Polar metabolites in human A549 cells infected with Rickettsia parkeri (HILIC, positive mode)

Rickettsia parkeri is an obligate intracellular bacterium of the spotted fever group that lives in the host cytosol and has lost many biosynthetic pathways, relying on host metabolites. Human A549 lung adenocarcinoma cells were infected at a low multiplicity and cultured for four days at 33 °C, then extracted in cold methanol and analysed by hydrophilic interaction chromatography with positive-mode mass spectrometry.

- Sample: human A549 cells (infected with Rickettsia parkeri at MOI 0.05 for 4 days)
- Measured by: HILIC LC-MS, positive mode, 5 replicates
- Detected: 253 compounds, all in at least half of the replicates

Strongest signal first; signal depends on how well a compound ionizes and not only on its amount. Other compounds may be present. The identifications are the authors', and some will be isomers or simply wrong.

Choline; Phosphocholine; Nicotinamide; Glycerophosphocholine; 1-Methylnicotinamide; Betaine; N8-Acetylspermidine; Glutamic acid; Acetylcarnitine; Glutathione.
Creatine; Dimethylarginine; Hypoxanthine; Citrulline; CAR 3:0; Adenosine; Alanine; Threonine; Glutamine; Lysine.
Isoleucine; Carnitine; Galacto-N-biose; 3-Carboxypropyl trimethylammonium; Histidine; Arginine; Leucine; Creatinine; Val-Ile; Pantothenic acid.
N6,N6,N6-Trimethyllysine; NAD+; N-Acetylgalactosaminitol; D-Aspartic acid; CAR 4:0; UDP-N-acetylgalactosamine; Prolylglycine; Glutathione disulfide; Cysteinylglycine; Adenosine 3'-monophosphate.
Guanine; Glucose 1-phosphate; beta-Homolysine; Inosine; Pro-Glu; S-Adenosylmethionine; Isovalerylcarnitine; S-Lactoylglutathione; Ile-Ile; Pro-Gln.
Serine; Threonyl-Proline; Proline; Methionine; Asp-Pro; beta-Homoproline; S-Adenosylhomocysteine; N-Acetyllactosamine; His-Gly; UMP.
Ornithine; Val-Ser; Phenylalanine; Homoserine lactone; Lys-Glu; Leu-Arg; Glu-Gln; Leu-Thr; Gly-Lys; Val-Glu.
Cysteine-glutathione disulfide; Valyl-Valine; Creatine phosphate; Glu-Thr; Val-Gln; Putrescine; Methionine sulfoxide; Cystathionine; 1-Methyladenosine; Val-Phe.
Stachydrine; Alanyl-Glutamic acid; Ile-Arg; Threonine methyl ester; ADP-ribose; Pro-Ser; CAR 5:0;OH; beta-Homomethionine; Pyridoxal; Guanosine.
Arginyl-alanine; Asp-Gly; Tryptophan; 5-(Galactosylhydroxy)lysine; Lys-Pro; Arg-Leu; NADP+; Val-Asp; Ala-Thr; Spermine.
Carnosine; Arginyl-glycine; N-Acetylaspartylglutamic acid; His-Leu; p-Toluenesulfonic acid; Gln-Ala; N-Acetylneuraminic acid; gamma-Glutamylglutamic acid; Alanyl-lysine; Valyl-Threonine.
FAD; GMP; Val-Arg; Ser-Lys; 5'-Methylthioadenosine; Leu-Pro; Leu-Phe; trans-4-Hydroxyproline; N-Acetylglucosamine; Glycyl-Valine.
Thr-Gly; Glu-Arg; Leu-Lys; Thr-Lys; Thr-Ala; Pro-Asn; Glucose 6-phosphate; gamma-Glutamylcysteine; Arg-Thr; Pro-Ala.
Nicotinic acid; Phosphoenolpyruvic acid; 3-Methylhistidine; N-Acetylputrescine; CMP; Thiamine; Phe-Ile; Ile-His; Gln-Tyr; Nicotinamide riboside.
Leu-Gln; Valyl-Methionine; Ser-Ser; His-Met; Asp-Arg; Epigallocatechin; Leu-His; Tyr-Gln; NADH; Pro-Arg.
His-Ile; Ser-Arg; His-Tyr; Thr-Glu; Thr-Thr; N-alpha-Acetyllysine; Asp-His; Ala-Pro; Valyl-tryptophan; His-Val.
Lys-Asp; Lys-Leu; Glu-Ser; Leu-Met; Glu-His; Val-His; Asn-Pro; 3'-O-Methylguanosine; IMP; N-Methylproline.
His-Ser; Ile-Lys; Phe-Tyr; Gln-His; His-Lys; 1,2-Dimethylimidazole; Ser-His; Asp-Ile; Tyr-Ala; 7-Methylguanine.
Phe-Leu; N-epsilon-Methyllysine; Phe-Ala; Phe-Phe; Lys-Phe; Ala-Ser; Ser-Gly; Met-Gln; Lys-Gln; Lys-Asn.
Ile-Asn; Saccharopine; Phe-Val; Leu-Asn; Arginyl-proline; N-Acetylhistidine; CDP-choline; Ser-Glu; N6,N6-Dimethyllysine; Ile-Gln.
Gln-Pro; Gly-Glu; Trehalose; Histidyl-Alanine; Ser-Val; Asp-Glu; Met-Ile; Ile-Asp; N6-Acetyllysine; His-Asp.
Gly-Asp; Pyridoxamine; Gly-His; Ile-Trp; Cytidine 3'-monophosphate; Phytosphingosine; Arginyl-tyrosine; Phe-Met; His-Thr; Homoarginine.
Pro-Pro; Arg-Arg; gamma-Glutamylglutamine; Tryptophyl-Leucine; Asparaginyl-Glutamic acid; His-Phe; Thr-Asn; Tyrosine; Arg-Lys; Thiazolidine-4-carboxylic acid.
Arginine methyl ester; Trp-Arg; Ile-Glu; Cystine; Asparaginyl-Glycine; Gly-Ser; Lys-Lys; N1,N12-Diacetylspermine; Pyroglutamic acid; 3-Methylcytidine.
Tyr-Leu; Pro-Hyp; Arg-Val; Gln-Thr; N-Monomethylarginine; Indole-3-acetamide; Thr-Gln; Arg-His; Deoxyguanosine; Ergothioneine.
Methionyl-Valine; N-Acetylmethionine; Riboflavin.

Choline and phosphocholine, nicotinamide and 1-methylnicotinamide dominate, as in uninfected A549 cells. Citrulline ranks among the more abundant metabolites here, and ornithine is also detected. The extract contains both host and bacterial material, so individual molecules cannot be assigned to either organism.